== UGT2B7 (UDP-glucuronosyltransferase 2B7), Homo sapiens ==

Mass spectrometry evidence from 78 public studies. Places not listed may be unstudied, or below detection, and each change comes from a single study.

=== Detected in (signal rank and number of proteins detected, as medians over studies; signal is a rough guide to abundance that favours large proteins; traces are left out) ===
kidney tubulointerstitium: #140 of 6800 (1 study)
liver: #140 of 4700 (21 studies, middle half 83 to 230)
hepatocytes: #120 of 3500 (7 studies, 72 to 190)
primary hepatocytes: #170 of 4900 (3 studies, 54 to 180)
hepatocyte spheroids: #150 of 3200 (3 studies, 17 to 190)
kidney cortex: #240 of 4600 (2 studies, 180 to 290)
kidney: #280 of 2700 (10 studies, middle half 210 to 560)
liver microtissues: #200 of 1300 (1 study)
liver spheroids: #360 of 3700 (2 studies, 100 to 620)
metastatic pancreatic ductal adenocarcinoma tumor: #540 of 7000 (1 study)
jejunal enterocytes: #590 of 6200 (1 study)
tubulointerstitium: #300 of 1300 (1 study)
kidney tubules: #610 of 5000 (1 study)
jejunal mucosa: #860 of 6400 (1 study)
transplanted colon organoids: #1400 of 4700 (1 study)
intestine: #1100 of 2200 (1 study)
bile duct: #1600 of 4600 (1 study)
ileum: #1800 of 3500 (1 study)
Huh1 cells: #2300 of 5900 (2 studies, 1900 to 2800)
HepaRG cells: #1500 of 2400 (1 study)
C3A cells: #1900 of 3400 (1 study)
intestinal organoid monolayers (Homo sapiens with microbial community): #2700 of 6300 (1 study)
HepG2 cells: #3100 of 7700 (13 studies, middle half 2600 to 3600)
colon goblet cells: #3300 of 6800 (1 study)
colon organoids: #3300 of 6800 (1 study)
pancreatic duct-like organoids: #2600 of 4200 (1 study)
VL-17A cells: #3300 of 6100 (1 study)
Huh7 cells: #4800 of 7400 (1 study)
HT-1080 cells: #5700 of 8200 (1 study)

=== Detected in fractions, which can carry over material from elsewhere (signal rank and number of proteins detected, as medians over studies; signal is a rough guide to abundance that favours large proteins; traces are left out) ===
liver, microsomes: #60 of 3800 (1 study)
kidney tubulointerstitium, cellular fraction: #47 of 2000 (1 study)
glomerulus, cellular fraction: #51 of 2300 (1 study)
liver, low-speed pellet: #96 of 3600 (1 study)
liver, RIPA-soluble fraction: #110 of 2200 (1 study)
kidney tubulointerstitium, extracellular matrix-enriched fraction: #240 of 1500 (1 study)
primary hepatocytes, culture medium: #240 of 870 (1 study)

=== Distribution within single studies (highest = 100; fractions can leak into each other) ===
hepatocytes 100, Kupffer cells 6, hepatic stellate cells 1
HuH-1 cells 100, HepG2 cells 13, Hep3B cells 1
HepG2 cells 100, MCF7 cells 1

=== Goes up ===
PRMT6 knockout vs wild type, in human HepG2 cells: 1.5x (n=3)
day 13 of differentiation vs day 0 iPSCs, in human Ff-I01 iPSCs differentiated into hepatocyte-like cells in 2D culture: 3.2x (n=3)
day 17 of differentiation vs day 0 iPSCs, in human Ff-I01 iPSCs differentiated into hepatocyte-like cells in 2D culture: 70x (n=2)
day 21 of differentiation vs day 0 iPSCs, in human Ff-I01 iPSCs differentiated into hepatocyte-like cells in 2D culture: 70x (n=3)
hepatocellular carcinoma vs intrahepatic cholangiocarcinoma on normal liver, in fresh-frozen tumour tissue from patients with liver or bile duct cancers: 10x (n=6)
signet ring carcinoma cells vs non-cancerous epithelial cells, in laser-microdissected cells from formalin-fixed prostate tissue of a patient with signet ring cell carcinoma: quantified only in signet ring cells (n=3)

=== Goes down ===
3D culture vs 2D culture, in human C3A hepatocellular carcinoma cells: 2.6x (n=3)
ulcer edge vs paired non-involved tissue, in ileal biopsies from patients with Crohn's disease: 2x (n=8)
chromophobe renal cell carcinoma tumour vs adjacent healthy kidney tissue, in adjacent non-tumour kidney tissue from patients with chromophobe renal cell carcinoma: quantified only in healthy kidney (n=10)
hepatocellular carcinoma tumor vs adjacent non-tumor tissue, in liver tissue from patients with hepatocellular carcinoma: 8x (n=124)
hepatocellular carcinoma tumor vs matched adjacent non-tumor tissue, in liver tissue of hepatocellular carcinoma patients: 4.3x (n=8)
lymphocyte-rich hepatocellular carcinoma vs adjacent normal tissue, in formalin-fixed paraffin-embedded liver tissue from patients with hepatocellular carcinoma: 2.9x (n=13)
hepatocellular carcinoma tumor vs adjacent non-tumorous liver, in immune cell-depleted cell pellets (tumor, hepatocyte and stromal cells) from liver tissue of patients with hepatocellular carcinoma: 2.4x (n=29)
severe alcohol-related hepatitis vs healthy liver, in RIPA-soluble protein fraction of human liver tissue: 6x (n=11)
alcohol-related cirrhosis vs healthy liver, in RIPA-soluble protein fraction of human liver tissue: 2.2x (n=11)
severe alcohol-related hepatitis vs alcohol-related cirrhosis, in RIPA-soluble protein fraction of human liver tissue: 2.6x (n=12)
severe alcohol-related hepatitis vs healthy liver, in RIPA-insoluble protein fraction of human liver tissue: 2.9x (n=11)
severe alcohol-related hepatitis vs alcohol-related cirrhosis, in RIPA-insoluble protein fraction of human liver tissue: 5.1x (n=11)

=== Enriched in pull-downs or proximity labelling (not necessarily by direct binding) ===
wild-type envelope pull-down vs control pull-down, in anti-FLAG pull-downs from human Huh7 cells expressing FLAG-tagged dengue virus envelope protein: quantified only in Huh7 WT E (n=3)

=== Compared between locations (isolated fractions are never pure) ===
hepatic stellate cells vs hepatocytes, in Homo sapiens: 1200x lower (n=3)
liver sinusoidal endothelial cells vs hepatocytes, in Homo sapiens: quantified only in Hepatocytes (n=3)